**Ixodes ricinus Lysine ketoglutarate reductase (A0A147BX28)**

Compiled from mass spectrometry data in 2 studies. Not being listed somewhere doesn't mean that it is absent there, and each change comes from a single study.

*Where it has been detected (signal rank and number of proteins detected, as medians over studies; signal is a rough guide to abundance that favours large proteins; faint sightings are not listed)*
- midgut; no. 440 of 940 (2 studies, 300 to 570)

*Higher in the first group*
- fully fed vs unfed — midgut of Ixodes ricinus nymphs — 14-fold (n=3)
- 5 days of feeding vs unfed — midgut of adult female Ixodes ricinus ticks — 2.3-fold (n=3)

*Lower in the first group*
- 4 days after detachment vs unfed — midgut of adult female Ixodes ricinus ticks — 2.7-fold (n=3)